OsIDHa – NAD-dependent isocitrate dehydrogenase a in Oryza sativa

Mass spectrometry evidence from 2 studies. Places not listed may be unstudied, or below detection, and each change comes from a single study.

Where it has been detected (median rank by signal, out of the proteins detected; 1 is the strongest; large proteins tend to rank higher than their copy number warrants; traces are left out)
seedling | rank 670 of 4200 (1 study)
shoot (Oryza sativa with Rhizoctonia solani) | rank 770 of 4300 (1 study)
shoot | rank 840 of 4300 (1 study)